Asn-Ser

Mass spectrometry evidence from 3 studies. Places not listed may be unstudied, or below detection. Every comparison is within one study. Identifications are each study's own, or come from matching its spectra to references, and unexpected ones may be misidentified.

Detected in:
- jejunum lumen (Homo sapiens)	1 study
- cecal contents (Mus musculus)	1 study
- cecal contents (Mus musculus with Eggerthella lenta)	1 study
- large intestine contents (Mus musculus)	1 study
- large intestine contents (Mus musculus with Eggerthella lenta)	1 study
- small intestine contents (Mus musculus)	1 study
- small intestine contents (Mus musculus with Eggerthella lenta)	1 study
- small intestine lumen (microbial community with Homo sapiens)	1 study
- stool (microbial community with Homo sapiens)	1 study